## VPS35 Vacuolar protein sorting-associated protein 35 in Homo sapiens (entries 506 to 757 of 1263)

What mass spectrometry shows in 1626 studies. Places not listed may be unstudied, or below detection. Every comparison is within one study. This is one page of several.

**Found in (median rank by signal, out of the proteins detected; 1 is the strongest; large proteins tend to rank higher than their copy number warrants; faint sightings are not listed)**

• HUVEC-CS cells  no. 770 of 5900 (1 study)
• umbilical vein endothelial cells  no. 650 of 4100 (6 studies, 460 to 910)
• placenta  no. 400 of 1600 (3 studies, 310 to 810)
• HGEK-16 gingival keratinocytes (Homo sapiens with Aggregatibacter aphrophilus)  no. 580 of 3300 (1 study)
• SK-MEL-28 cells  no. 850 of 7000 (2 studies, 650 to 1000)
• nasal mucosa  no. 500 of 2400 (2 studies, 400 to 600)
• ECRF24 cells  no. 580 of 3300 (1 study)
• HEK293T cells  no. 710 of 4900 (49 studies, middle half 570 to 990)
• lung  no. 560 of 3100 (11 studies, middle half 440 to 760)
• HFF cells infected with parasites (Toxoplasma gondii with Homo sapiens)  no. 650 of 4000 (1 study)
• OMM2.5 cells  no. 590 of 3400 (1 study)
• adrenal gland  no. 810 of 6300 (3 studies, 750 to 910)
• HPAC cells  no. 500 of 2400 (3 studies, 370 to 570)
• tubulointerstitium  no. 370 of 1300 (1 study)
• HPDE cells  no. 510 of 2500 (1 study)
• pancreatic tumor stroma  no. 450 of 1900 (1 study)
• pancreatic neuroendocrine neoplasm  no. 860 of 7000 (1 study)
• epidermis of skin equivalent  no. 620 of 3700 (1 study)
• metastatic tumor  no. 470 of 2100 (1 study)
• NCI-H1650 cells  no. 600 of 3300 (1 study)
• colon organoids  no. 600 of 3300 (3 studies, 180 to 700)
• activated CD4+ T cells  no. 610 of 3400 (1 study)
• SUIT-2 cells  no. 490 of 2300 (2 studies, 460 to 530)
• NUGC cells  no. 490 of 2200 (1 study)
• platelets  no. 580 of 3100 (7 studies, 270 to 750)
• HSB-2 cells  no. 600 of 3300 (1 study)
• sensorimotor cortex  no. 590 of 3200 (1 study)
• maternal-fetal contact region  no. 360 of 1200 (1 study)
• CD4+ T cells  no. 750 of 5200 (4 studies, 560 to 1600)
• ACH-3P cells  no. 530 of 2600 (1 study)
• CD8+ CAR-T cells  no. 840 of 6400 (1 study)
• SUM159PT cells  no. 790 of 5600 (5 studies, 250 to 1200)
• induced pluripotent stem cells  no. 880 of 7000 (20 studies, middle half 740 to 1100)
• blood platelets  no. 540 of 2600 (4 studies, 350 to 780)
• placental villi  no. 600 of 3200 (1 study)
• SEM cells  no. 950 of 8100 (1 study)
• jejunal enterocytes  no. 830 of 6200 (1 study)
• cartilage chondrocytes  no. 590 of 3100 (1 study)
• skull  no. 690 of 4200 (2 studies, 470 to 900)
• C-28/I2 cells  no. 660 of 3800 (1 study)
• OPM-2 cells  no. 960 of 8100 (1 study)
• OVCAR-3 cells  no. 910 of 7300 (3 studies, 810 to 1300)
• KM12SM cells  no. 870 of 6700 (1 study)
• meningioma  no. 430 of 1600 (2 studies, 420 to 430)
• vertebra  no. 810 of 5700 (1 study)
• 451Lu cells  no. 680 of 4000 (1 study)
• B-ALL cells  no. 460 of 1800 (1 study)
• granulosa cells  no. 680 of 4000 (4 studies, 500 to 750)
• neural stem cell spheroids  no. 560 of 2600 (1 study)
• placental villi (Homo sapiens with Zika virus)  no. 610 of 3200 (1 study)
• WM239A cells  no. 920 of 7200 (1 study)
• temporal artery  no. 700 of 4200 (1 study)
• iPSC-derived endothelial cells  no. 900 of 6700 (1 study)
• DLD-1 cells  no. 710 of 4200 (8 studies, middle half 680 to 770)
• coronary artery endothelial cells  no. 690 of 3900 (4 studies, 220 to 1100)
• rectal cancer  no. 700 of 4000 (1 study)
• epidermal keratinocytes  no. 600 of 2900 (3 studies, 370 to 900)
• ALL-SIL cells  no. 630 of 3300 (1 study)
• peripheral blood mononuclear cells  no. 850 of 5900 (5 studies, 160 to 1200)
• LOUCY cells  no. 670 of 3600 (1 study)
• MM.1S cells  no. 830 of 5600 (8 studies, middle half 730 to 990)
• nasal epithelium ALI culture  no. 730 of 4300 (1 study)
• cardiac fibroblasts  no. 630 of 3200 (2 studies, 550 to 720)
• MKN cells  no. 530 of 2200 (1 study)
• neurons  no. 850 of 5800 (1 study)
• SK-N-BE(2) cells  no. 900 of 6600 (2 studies, 610 to 1200)
• Expi293F cells  no. 650 of 3400 (1 study)
• LUHMES cells  no. 770 of 4700 (2 studies, 760 to 780)
• MelJuSo cells  no. 800 of 5000 (2 studies, 630 to 960)
• CCRF-CEM cells  no. 680 of 3600 (1 study)
• pancreatic β-like cell spheroids  no. 550 of 2400 (1 study)
• LS174T cells  no. 780 of 4700 (2 studies, 650 to 910)
• Mono-Mac-6 cells  no. 880 of 6000 (1 study)
• carotid artery  no. 530 of 2200 (1 study)
• MOLT-16 cells  no. 660 of 3400 (1 study)
• SK-N-SH cells (Homo sapiens with Japanese encephalitis virus)  no. 650 of 3200 (1 study)
• Huh1 cells  no. 880 of 5900 (2 studies, 490 to 1300)
• tumor interstitial fluid  no. 430 of 1400 (2 studies, 280 to 570)
• brain organoids (Homo sapiens with Oropouche virus)  no. 830 of 5200 (1 study)
• MCF10A cells  no. 670 of 3400 (11 studies, middle half 580 to 780)
• ERα-CALUX cells  no. 800 of 4700 (1 study)
• parietal cortex  no. 700 of 3700 (1 study)
• kidney organoids  no. 720 of 3800 (2 studies, 540 to 900)
• MCF7 cells  no. 750 of 4200 (37 studies, middle half 600 to 1000)
• BE(2)-C cells  no. 860 of 5400 (2 studies, 840 to 880)
• gingival crevicular fluid (Homo sapiens with microbial community)  no. 580 of 2500 (1 study)
• retina  no. 740 of 4100 (2 studies, 490 to 1000)
• HSMM-C3 cells  no. 750 of 4100 (1 study)
• WPMY-1 cells  no. 650 of 3100 (1 study)
• cytotrophoblast progenitor cells  no. 630 of 2900 (1 study)
• P12-ICHIKAWA cells  no. 680 of 3300 (1 study)
• EBC-1 cells  no. 830 of 5000 (2 studies, 740 to 920)
• lung airway cells  no. 450 of 1500 (1 study)
• sputum  no. 550 of 2200 (2 studies, 520 to 580)
• NT2-D1 cells  no. 820 of 4800 (1 study)
• T cells  no. 720 of 3700 (7 studies, 430 to 1400)
• nasal epithelium ALI culture (Homo sapiens with Severe acute respiratory syndrome coronavirus 2)  no. 780 of 4300 (1 study)
• amygdala  no. 490 of 1700 (1 study)
• SK-N-SH cells  no. 680 of 3300 (1 study)
• Hs 578T cells  no. 890 of 5600 (2 studies, 830 to 950)
• alveoli  no. 450 of 1400 (1 study)
• small airway  no. 620 of 2600 (1 study)
• stem cell-derived cerebral organoids  no. 900 of 5600 (1 study)
• A375R cells  no. 900 of 5600 (1 study)
• neuroblastoma cells  no. 620 of 2700 (2 studies, 560 to 680)
• HMC3 cells  no. 1100 of 8100 (2 studies, 1000 to 1100)
• endometrium  no. 760 of 4000 (1 study)
• esophageal epithelium  no. 610 of 2500 (1 study)
• prostate cancer organoids  no. 1000 of 7100 (1 study)
• MDA-MB-415 cells  no. 770 of 4000 (1 study)
• NCI-H929 cells  no. 1100 of 8500 (1 study)
• Caki-1 cells  no. 570 of 2200 (3 studies, 490 to 580)
• cardiac microtissue  no. 700 of 3300 (1 study)
• KM12C cells  no. 1000 of 6800 (1 study)
• colon cancer cells  no. 960 of 6100 (1 study)
• HepG2 cells  no. 940 of 5800 (21 studies, middle half 650 to 1200)
• sperm  no. 710 of 3300 (8 studies, middle half 440 to 1100)
• CD4+CCR6+ T cells  no. 870 of 5000 (1 study)
• HCC827 cells  no. 830 of 4500 (2 studies, 290 to 1400)
• 2102Ep cells  no. 710 of 3200 (1 study)
• HGEK-16 gingival keratinocytes (Homo sapiens with Aggregatibacter actinomycetemcomitans)  no. 720 of 3300 (1 study)
• lens  no. 370 of 880 (2 studies, 360 to 390)
• cultured adipocytes  no. 970 of 6000 (1 study)
• thymus  no. 700 of 3100 (1 study)
• liver microtissues  no. 460 of 1300 (1 study)
• cancer cell lines  no. 1100 of 6900 (2 studies, 290 to 1800)
• SU-DIPGXIII cells  no. 650 of 2600 (1 study)
• MM6 cells  no. 980 of 5900 (1 study)
• H1688 cells  no. 600 of 2200 (1 study)
• heart left ventricle  no. 710 of 3100 (5 studies, 560 to 1500)
• intrahepatic cholangiocarcinoma cell lines  no. 660 of 2700 (1 study)
• drain fluid  no. 500 of 1500 (1 study)
• ascending colon  no. 610 of 2300 (1 study)
• CD4+ CAR-T cells  no. 930 of 5100 (1 study)
• endometrial stromal cells  no. 460 of 1300 (1 study)
• H9 embryonic stem cells  no. 880 of 4600 (1 study)
• olfactory neuroepithelial cells  no. 710 of 2900 (1 study)
• pericytes (Homo sapiens with Human immunodeficiency virus 1 with Severe acute respiratory syndrome coronavirus 2)  no. 1100 of 6500 (1 study)
• Huh7 cells (Homo sapiens with SARS coronavirus)  no. 1100 of 6500 (1 study)
• iPSC-derived cardiomyocytes  no. 890 of 4600 (8 studies, middle half 580 to 1600)
• SK-N-SH cells (Homo sapiens with West Nile virus)  no. 740 of 3200 (1 study)
• Huh7 cells  no. 1100 of 6900 (13 studies, middle half 1000 to 1500)
• subcutaneous adipose tissue  no. 730 of 3100 (4 studies, 330 to 890)
• HT-1080 cells  no. 940 of 5000 (5 studies, 430 to 1100)
• HK-2 cells (Homo sapiens with Severe acute respiratory syndrome coronavirus 2)  no. 870 of 4300 (1 study)
• head and neck squamous cell carcinoma tumor  no. 1300 of 9200 (1 study)
• intestinal organoid monolayers (Homo sapiens with microbial community)  no. 1100 of 6300 (1 study)
• occipital artery  no. 860 of 4200 (1 study)
• induced hepatocytes  no. 1000 of 5900 (1 study)
• trophectoderm-like cells  no. 1200 of 8600 (1 study)
• LPS141 cells  no. 1100 of 6600 (1 study)
• RD cells (Homo sapiens with Enterovirus A71)  no. 680 of 2600 (1 study)
• RPMI-8226 cells  no. 930 of 4900 (3 studies, 780 to 1500)
• proximal tubular epithelial cells  no. 1100 of 6400 (1 study)
• trigeminal ganglion  no. 640 of 2300 (1 study)
• tumor  no. 1100 of 6200 (1 study)
• RC-K8 cells  no. 1200 of 7800 (1 study)
• SNU-475 cells  no. 430 of 1000 (1 study)
• H460 cells  no. 930 of 4800 (2 studies, 330 to 1500)
• astrocytes (Homo sapiens with Severe acute respiratory syndrome coronavirus 2)  no. 1000 of 5600 (1 study)
• embryoid bodies  no. 1100 of 7200 (1 study)
• pancreatic stroma  no. 600 of 2000 (1 study)
• blastocyst  no. 1000 of 5800 (1 study)
• imBMEP-A cells  no. 800 of 3500 (1 study)
• HMEC-1 cells  no. 780 of 3300 (1 study)
• high-grade glioma  no. 790 of 3500 (2 studies, 710 to 880)
• LN-229 cells  no. 600 of 2000 (2 studies, 530 to 670)
• MEG-01 cells  no. 1200 of 7300 (2 studies, 1100 to 1200)
• Caki-2 cells  no. 620 of 2100 (2 studies, 390 to 850)
• pancreatic cancer cells  no. 1100 of 6300 (3 studies, 700 to 1400)
• skeletal muscle organoids  no. 410 of 920 (1 study)
• decidua  no. 590 of 1900 (1 study)
• SK-HEP-1 cells  no. 820 of 3600 (1 study)
• low-grade serous ovarian carcinoma cell lines  no. 1000 of 5500 (1 study)
• HFE cells  no. 560 of 1700 (1 study)
• PEER cells  no. 800 of 3400 (1 study)
• iPSC-derived midbrain progenitor cells  no. 1100 of 6700 (1 study)
• tear fluid  no. 670 of 2400 (5 studies, 530 to 1000)
• bone marrow mesenchymal progenitor cells  no. 810 of 3500 (1 study)
• 786-O cells  no. 600 of 1900 (2 studies, 490 to 700)
• SU.86.86 cells  no. 1200 of 7900 (1 study)
• oral squamous cell carcinoma  no. 930 of 4600 (1 study)
• C3A cells  no. 810 of 3400 (1 study)
• urinary bladder  no. 770 of 3100 (2 studies, 740 to 800)
• C-33 A cells  no. 510 of 1400 (1 study)
• stem cell-derived islets  no. 950 of 4700 (1 study)
• hematopoietic stem cells  no. 820 of 3500 (1 study)
• frontal lobe  no. 760 of 3000 (1 study)
• OV231 cells  no. 1200 of 7200 (1 study)
• hCMEC/D3 cells  no. 1000 of 5500 (2 studies, 920 to 1200)
• HBLAK cells  no. 690 of 2400 (1 study)
• LP-1 cells  no. 1300 of 8100 (1 study)
• breast lobules  no. 420 of 900 (1 study)
• lymph node perfusate  no. 540 of 1500 (1 study)
• right atrial appendage  no. 890 of 3900 (1 study)
• anterior lens capsule  no. 1000 of 5500 (1 study)
• H1792 cells  no. 760 of 2900 (1 study)
• LNCaP-abl cells  no. 610 of 1900 (1 study)
• AML cells  no. 1100 of 5800 (4 studies, 290 to 1300)
• white matter  no. 630 of 2000 (6 studies, 330 to 920)
• hepatocyte-like cells  no. 820 of 3300 (1 study)
• medulla oblongata  no. 770 of 2900 (1 study)
• aortic valve  no. 880 of 3800 (1 study)
• uterine fluid  no. 700 of 2400 (1 study)
• RKO cells  no. 1000 of 5200 (9 studies, middle half 960 to 1200)
• regulatory T cells  no. 800 of 3100 (1 study)
• astrocytes (Homo sapiens with Human immunodeficiency virus 1 with Severe acute respiratory syndrome coronavirus 2)  no. 1100 of 5600 (1 study)
• thrombus  no. 610 of 1800 (2 studies, 390 to 830)
• distal colon  no. 580 of 1600 (1 study)
• hESC-derived organoids  no. 1200 of 7200 (1 study)
• embryonic stem cells  no. 1200 of 7100 (6 studies, 780 to 1300)
• breast  no. 690 of 2300 (6 studies, 450 to 960)
• pericytes (Homo sapiens with Severe acute respiratory syndrome coronavirus 2)  no. 1200 of 6500 (1 study)
• N/TERT-1 keratinocytes  no. 1200 of 6900 (1 study)
• cerebral thrombus  no. 340 of 530 (1 study)
• BEAS-2B cells  no. 740 of 2500 (3 studies, 450 to 990)
• CD3+ T cells  no. 820 of 3100 (1 study)
• proximal colon  no. 580 of 1600 (1 study)
• umbilical cord blood  no. 690 of 2200 (1 study)
• liver spheroids  no. 1100 of 5900 (1 study)
• DAOY cells  no. 1100 of 5900 (2 studies, 910 to 1400)
• pluripotent stem cells  no. 1100 of 5600 (1 study)
• NCI-H23 cells  no. 1100 of 5400 (2 studies, 960 to 1200)
• terminal ileum  no. 590 of 1500 (1 study)
• conventional CD4+ T cells  no. 820 of 3000 (1 study)
• VL-17A cells  no. 1200 of 6100 (1 study)
• Huh7 cells (Homo sapiens with MERS coronavirus)  no. 1200 of 6900 (1 study)
• prostate  no. 760 of 2500 (3 studies, 320 to 1300)
• cerebellar white matter  no. 450 of 890 (1 study)
• LN-18 cells  no. 720 of 2300 (1 study)
• CD8+ T cells  no. 740 of 2400 (4 studies, 600 to 1300)
• hepatic progenitor cells  no. 880 of 3400 (1 study)
• Huh7 xenograft tumor (Homo sapiens with Mus musculus)  no. 1000 of 4400 (1 study)
• iPSC-derived cardioids  no. 1000 of 4600 (1 study)
• liver  no. 1000 of 4700 (21 studies, middle half 780 to 1200)
• left atrium  no. 1100 of 5300 (1 study)
• intervertebral disc (Homo sapiens with Mycobacterium tuberculosis)  no. 570 of 1400 (1 study)
• H226 cells  no. 860 of 3100 (1 study)
• SUP-T1 cells  no. 800 of 2700 (2 studies, 710 to 890)
• ovary  no. 920 of 3600 (2 studies, 830 to 1000)
• brainstem organoids  no. 840 of 3000 (1 study)
• LNCaP AI cells  no. 1300 of 6700 (1 study)
• C1R cells  no. 730 of 2200 (1 study)
• anus  no. 780 of 2600 (1 study)
• BeWo b30 cells  no. 980 of 4000 (1 study)
• umbilical artery  no. 350 of 500 (1 study)
• endometrial organoids  no. 500 of 1100 (1 study)
• adipose-derived stem cells  no. 870 of 3100 (1 study)
• T2 cells  no. 1100 of 4700 (1 study)
• RMG-1 cells  no. 790 of 2500 (1 study)
• duodenum  no. 570 of 1300 (2 studies, 570 to 580)
• Flp-In T-REx 293 cells  no. 1400 of 8300 (1 study)